Title: Saccharomyces cerevisiae SSA4 Heat shock protein SSA4 [P22202]

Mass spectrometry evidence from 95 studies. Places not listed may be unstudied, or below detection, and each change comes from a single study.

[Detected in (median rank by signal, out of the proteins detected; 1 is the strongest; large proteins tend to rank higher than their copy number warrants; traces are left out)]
* colonies — rank 290 of 2500 (1 study)
* cultured cells — rank 540 of 3000 (80 studies, middle half 330 to 870)
* meiotic cells — rank 1000 of 2600 (1 study)

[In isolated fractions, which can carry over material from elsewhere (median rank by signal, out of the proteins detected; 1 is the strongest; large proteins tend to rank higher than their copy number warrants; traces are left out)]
* cultured cells, pellet fraction (high molecular weight complexes) — rank 39 of 830 (1 study)
* cultured cells, mitochondria — rank 260 of 3500 (2 studies, 240 to 270)
* cultured cells, 24,000 g pellet — rank 490 of 3400 (1 study)
* cultured cells, vacuoles — rank 350 of 1600 (2 studies, 270 to 440)
* cultured cells, 1,000 g pellet — rank 600 of 3900 (1 study)
* cultured cells, insoluble fraction — rank 670 of 3300 (1 study)
* cultured cells, 12,000 g pellet — rank 730 of 3600 (1 study)
* cultured cells, cytosol — rank 660 of 2600 (1 study)
* cultured cells, 3,000 g pellet — rank 850 of 3900 (1 study)
* cultured cells, vacuolar membrane — rank 720 of 2600 (1 study)
* cultured cells, 6,000 g pellet — rank 1100 of 4000 (1 study)

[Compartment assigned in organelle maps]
* cytosol — yeast cells

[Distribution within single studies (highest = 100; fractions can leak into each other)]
* fractions of cultured cells: whole 100, ER membranes, Rtn1 immunoisolation 34, crude membranes 30, carbonate-washed membranes 24
* fractions of cultured cells: 50 kDa filter retentate 100, 100 kDa filter retentate 51, 30 kDa filter retentate 30

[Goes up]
* tunicamycin (4 h) vs untreated — wild-type Saccharomyces cerevisiae cells grown in SCD medium — 17-fold (n=4)
* rpn4 deletion vs wild type, both untreated — wild-type Saccharomyces cerevisiae cells grown in SCD medium — 43-fold (n=4)
* 37 °C for 30 min vs 25 °C — Saccharomyces cerevisiae cultures (total lysate) — 32-fold (n=3)
* 42 °C for 30 min vs 25 °C — Saccharomyces cerevisiae cultures (total lysate) — 38-fold (n=3)
* 37 °C for 30 min vs 25 °C — soluble fraction of Saccharomyces cerevisiae cultures — 270-fold (n=6)
* 42 °C for 30 min vs 25 °C — soluble fraction of Saccharomyces cerevisiae cultures — 320-fold (n=6); this study has 3 more such comparisons
* NatB catalytic subunit (naa20) knockout vs wild type, both in synthetic complete medium at 30 °C — BY4741 yeast cells — 4.3-fold (n=4)
* heat stress 37 °C for 30 min vs 25 °C, both with bortezomib — Saccharomyces cerevisiae cells in culture, treated with bortezomib — 19-fold (n=3)
* heat stress 42 °C for 30 min vs 25 °C, both with bortezomib — Saccharomyces cerevisiae cells in culture, treated with bortezomib — 24-fold (n=3)
* replicatively aged vs young cells, both under caloric restriction — whole-cell extracts of Saccharomyces cerevisiae cells sorted by replicative age — 3.9-fold (n=3)
* ups1Δ vs wild type — Saccharomyces cerevisiae cells grown in synthetic complete glucose medium — 1.8-fold (n=4)
* Q97-GFP vs Q25-GFP expression for 4.5 h in GAL-Mia40 cells — NP-40-soluble fraction of Saccharomyces cerevisiae cells — 2-fold (n=3)
* 42 °C for 60 min vs 25 °C, wild type — Saccharomyces cerevisiae cells — 1300-fold (n=3)
* 37 °C for 60 min vs 25 °C, wild type — Saccharomyces cerevisiae cells — 350-fold (n=3)
* 42 °C for 60 min vs 25 °C, Hsf1-depleted Msn2/4-deleted cells — Saccharomyces cerevisiae cells — 2.7-fold (n=3)
* 37 °C for 60 min vs 25 °C, Hsf1-depleted Msn2/4-deleted cells — Saccharomyces cerevisiae cells — 12-fold (n=3)
* 42 °C for 30 min vs 25 °C, control strain — Saccharomyces cerevisiae anchor-away strain cells — 56-fold (n=3)
* 41°C for 4 h vs 25°C, in wild-type — Saccharomyces cerevisiae BY4741 cells grown in YPD — 37-fold (n=3)
* heat stress (39 C) vs unstressed — formaldehyde cross-linked total lysate (low-speed clarified) of Saccharomyces cerevisiae cells expressing Myc-tagged Tpk3 — 4.6-fold (n=3)
* heat stress (39 C) vs unstressed, supernatant fraction — high-speed sedimentation fractions of cross-linked lysate of Saccharomyces cerevisiae cells expressing Myc-tagged Tpk3 — 3.4-fold (n=3)
* 2 h glycerol at 37°C vs glucose, wild type — Saccharomyces cerevisiae BY4741 cells — 5.5-fold (n=4)
* desiccated and rehydrated soluble fraction vs total lysate — clarified lysate of Saccharomyces cerevisiae BY4742 cells from log-phase culture — 1.9-fold (n=3)
* 8 mM DTT (2 h) vs untreated — whole-cell homogenate of Saccharomyces cerevisiae (strain SSY122) cells grown in SCD medium — 28-fold (n=3)
* 2 ug/ml tunicamycin (3 h) vs untreated — whole-cell homogenate of Saccharomyces cerevisiae (strain SSY122) cells grown in SCD medium — 9.2-fold (n=3)
* ethanol vs glucose as carbon source, wild type — Saccharomyces cerevisiae cells — 14-fold (n=4)
* PSD1 overexpression import stress vs no stress — whole-cell lysates of W303 yeast expressing V5-Pdr3 — 1.6-fold (n=3)
* prior heat shock vs no heat shock, 1 h glucose starvation — haploid Saccharomyces cerevisiae cells grown in SCD medium — 45-fold (n=4)
* prior heat shock vs no heat shock, 20 h glucose starvation — haploid Saccharomyces cerevisiae cells grown in SCD medium — 33-fold (n=4)
* prior heat shock vs no heat shock, 1 h glucose starvation with antimycin A — haploid Saccharomyces cerevisiae cells grown in SCD medium — 57-fold (n=4)
* prior heat shock vs no heat shock, 20 h glucose starvation with antimycin A — haploid Saccharomyces cerevisiae cells grown in SCD medium — 67-fold (n=4)

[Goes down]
* whi2 deletion vs wild type — Saccharomyces cerevisiae P1 strain colonies grown 4 days on GMA medium — 2.2-fold (n=3)
* psr1 psr2 double deletion vs wild type — Saccharomyces cerevisiae P1 strain colonies grown 4 days on GMA medium — 2.9-fold (n=3)
* nitrogen limitation (C/N 30) vs carbon limitation — Saccharomyces cerevisiae chemostat cultures at dilution rate 0.2 per hour — 2.4-fold (n=2)
* two-compartment scale-down system with glucose gradients vs single well-mixed chemostat — glucose-limited chemostat cultures of Saccharomyces cerevisiae CEN.PK113-7D — 2.1-fold (n=18)
* Zeocin vs untreated, in arp8 deletion cells — whole-cell extract of alpha-factor G1-arrested Saccharomyces cerevisiae cells — 1.4-fold (n=3)
* Zeocin vs untreated, in nhp6a nhp6b double deletion cells — whole-cell extract of alpha-factor G1-arrested Saccharomyces cerevisiae cells — 1.3-fold (n=3)
* Hsf1 depletion with Msn2/Msn4 deletion vs wild type, at 37 °C for 60 min — Saccharomyces cerevisiae cells — 50-fold (n=3)
* Hsf1 depletion with Msn2/Msn4 deletion vs wild type, at 42 °C for 60 min — Saccharomyces cerevisiae cells — 190-fold (n=3)
* Hsf1 depletion with Msn2/Msn4 deletion vs control strain, at 25 °C — Saccharomyces cerevisiae anchor-away strain cells — 3-fold (n=3)
* Hsf1 depletion with Msn2/Msn4 deletion vs control strain, at 37 °C for 30 min — Saccharomyces cerevisiae anchor-away strain cells — 130-fold (n=3)
* Hsf1 depletion with Msn2/Msn4 deletion vs control strain, at 42 °C for 30 min — Saccharomyces cerevisiae anchor-away strain cells — 520-fold (n=3)
* 2 h recovery vs YPE growth, wild type — Saccharomyces cerevisiae cells — 1.7-fold (n=3)
* PMR1 deletion vs wild type — Saccharomyces cerevisiae cells grown on synthetic minimal glucose medium for 24 h — 1.8-fold (n=3)
* atg13 deletion vs wild type, both under nitrogen starvation — Saccharomyces cerevisiae W303-derived yeast cells — 1.9-fold (n=3)
* atg13 pho81 double deletion vs wild type, both under nitrogen starvation — Saccharomyces cerevisiae W303-derived yeast cells — 2.5-fold (n=3)
* oleate vs glucose as carbon source — whole cells of Saccharomyces cerevisiae strain BY4741 — 3.4-fold (n=4)
* glucose starvation in SC medium for 1 h vs exponential growth in glucose medium — haploid Saccharomyces cerevisiae cells grown in SCD medium — 5.3-fold (n=4)
* glucose starvation in SC medium for 20 h vs exponential growth in glucose medium — haploid Saccharomyces cerevisiae cells grown in SCD medium — 3-fold (n=4)
* antimycin A vs no antimycin A, 20 h glucose starvation — haploid Saccharomyces cerevisiae cells grown in SCD medium — 3-fold (n=4)

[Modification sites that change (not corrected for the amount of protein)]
* S552 phosphorylation (P22202): 8 days of starvation vs exponential growth, both untreated — Saccharomyces cerevisiae cells grown in SD medium — quantified only in day 8 untreated (n=3)